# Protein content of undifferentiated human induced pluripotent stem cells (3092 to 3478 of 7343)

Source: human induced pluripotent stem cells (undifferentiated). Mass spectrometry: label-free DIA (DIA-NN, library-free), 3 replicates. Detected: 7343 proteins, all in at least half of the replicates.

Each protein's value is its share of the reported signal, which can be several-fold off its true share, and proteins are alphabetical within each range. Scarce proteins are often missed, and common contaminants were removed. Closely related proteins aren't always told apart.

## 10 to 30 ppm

- AACS
- AAR2
- ACY1
- ADGB
- ADGRL1
- ADK
- ADNP2
- AFG2A
- AGO1
- AGO3/AGO4/AGO2/…
- AGPAT5
- AHCYL1
- AHNAK
- ALG8
- ANK2
- ANXA3
- APIP
- ARFGAP1
- ARFIP1
- ARHGAP17
- ARHGEF1
- ARID3A
- ARSB
- ASPM
- ATAD2B
- ATG3
- ATP2B1
- ATP2B4
- ATP2C1
- ATR
- B3GNT7
- BAG5
- BAZ1A
- BCO1
- BCS1L
- BDH1
- BIRC6
- BLM
- BPNT1
- BRD2
- BRMS1
- BRWD1
- BUB1B
- C2CD5
- CACNA2D2
- CALM1/CALM2/CALM3
- CAMKV
- CCT6B
- CDK16
- CFDP1
- CHEK2
- CHMP5
- CHPF
- CLASP2
- CLIC6/CLIC4
- CLNS1A
- CNOT10
- CNOT2
- CNOT7
- CNOT9
- CNPY3
- COASY
- COG5
- COL1A1
- COL4A1
- COL6A1
- COPG1
- COPS4
- COX15
- COX6B1
- COX6C
- COX7A2
- CRYBG1
- CTBP1
- CTDNEP1
- CTTNBP2NL
- CUTA
- CYB5R1
- CYP20A1
- CZIB
- DDX59
- DENR
- DNAJC17
- DNTTIP1
- DPY19L1
- DRAP1
- DYM
- DYNLT1
- EFHD2
- EIF2B5
- EMC10
- EML5
- ENDOG
- EPDR1
- EPHX3
- ERAL1
- EXOC3
- EXOG
- FAHD2A
- FAM120A
- FAM120B
- FBXO7
- FHL1
- FIBP
- FMNL2
- FTL
- FYTTD1
- GALC
- GALE
- GALK1
- GATAD1
- GCAT
- GCLC
- GDPD2
- GET4
- GFM2
- GIGYF2
- GINM1
- GPAT4
- GPR143
- GPR89A/GPR89B
- GRB7
- GSDMD
- GSK3A
- GSK3B
- GSTCD
- GSTK1
- GUF1
- HAX1
- HBS1L
- HCCS
- HNRNPCL3/HNRNPCL1/HNRNPCL4
- HS2ST1
- HSD11B2
- IGBP1
- IGLON5
- IMPA1
- ING1
- INPP4A
- INTS10
- INTS14
- IPO8
- IRF3
- ITPK1
- JADE2
- JPT1
- KEAP1
- KHDRBS2
- KIAA0319L
- KIDINS220
- KIF14
- KIF18B
- KIF1C/KIF1B/KIF1A
- KIF4A
- KIFBP
- KMT2A
- KNTC1
- LACTB
- LACTB2
- LAMA4
- LAMTOR4
- LARP7
- LCLAT1
- LDB1
- LENG8
- LRATD2
- LRRC1
- LRRN1
- LSM14A
- LSR
- LYRM7
- LYZ
- M6PR
- MAP2K2
- MAPRE2
- MARK2
- MCL1
- MEAF6
- MED17
- MED23
- METTL5
- MGA
- MIA2
- MIS18A
- MIS18BP1
- MLH1
- MRPL14
- MRPL18
- MRPL43
- MRPS15
- MRPS33
- MRS2
- MSH3
- MVB12A
- MYO6
- MYO9B
- MYOF
- NAGA
- NAPRT
- NBAS
- NCAPG2
- NCK2
- NDUFB7
- NDUFS5
- NEDD4L
- NIT2
- NKRF
- NQO2
- NR2F6
- NRBP1
- NRF1
- NT5C2
- NT5DC3
- NUBP1
- NUCB2
- NUDCD3
- NUDT16
- NUP42
- OCLN
- OGFOD1
- PACSIN2
- PALS1
- PANK4
- PAPSS2
- PARD6B
- PAXX
- PDE12
- PDIA5
- PELO
- PHF8
- PI4KA
- PIAS2
- PIR
- PKN1
- PKP4
- PLEKHA5
- PLXNB2
- POLD3
- POLE
- POLG2
- POLR3B
- PPIL2
- PPP3CB/PPP3CC/PPP3CA
- PPT2
- PRDM14
- PRMT3
- PRRC2C
- PSMG3
- PTPN12
- PTPRA
- PTPRZ1
- QTRT2
- RAB5B
- RABGAP1
- RAF1/ARAF/BRAF
- RAP2C
- RASA1
- RBMS1
- RBX1
- RCC1L
- RCN2
- REXO4
- RNF40
- ROBO1
- ROCK2
- RPAP3
- RPUSD3
- RRAGC
- RRAS
- RSBN1
- SAP30BP
- SCAF11
- SCLY
- SCYL1
- SDHC
- SDR39U1
- SEL1L
- SELENOF
- SEMA4C
- SEPTIN6
- SEPTIN8
- SETD3
- SFMBT1
- SGSH
- SH3BGRL3
- SH3BP4
- SHMT1
- SHOC2
- SHPK
- SHPRH
- SHROOM2
- SIRT1
- SIRT3
- SIRT5
- SKIC2
- SKIC3
- SLC12A2
- SLC12A9
- SLC16A3
- SLC30A9
- SLC35B2
- SLC37A4
- SLC5A6
- SLC7A8
- SLK
- SMAD4
- SMYD5
- SNIP1
- SNTB2
- SNX17
- SNX4
- SPAG7
- SPECC1
- SPG7
- SPNS1
- SREBF2
- STK39
- STX18
- STX5
- SUFU
- SUMO1P1/SUMO1
- SUPT4H1
- SURF6
- SYF2
- TAB1
- TACC3
- TAF3
- TAF6
- TAF6L
- TASOR2
- TATDN1
- TBCC
- TBL1XR1
- TDRKH
- TENT2
- TERF1
- TJAP1
- TLE1/TLE3/TLE4
- TM7SF2
- TMED4
- TMEM30A
- TMX4
- TOP3A
- TPBG
- TRAF2
- TRAPPC5
- TRMT11
- TRO/MAGED2
- TSNAX
- TSPO
- TTC1
- TTF2
- TUBGCP3
- TUT4
- TXNDC9
- TXNIP
- UBE2Z
- UBP1
- UCK2
- UNG
- URI1
- USP36
- USP8
- UTP23
- VPS11
- VPS18
- VPS26C
- VPS41
- WBP2
- WDR26
- WDR59
- WRN
- XPO4
- XXYLT1
- YJU2
- YME1L1
- YTHDC2
- YTHDF1
- ZDHHC13
- ZNF106
- ZNF219
- ZNF48
- ZNF511
- ZNF581
- ZNF770
- ZNF830
- ZNG1F/ZNG1B/ZNG1A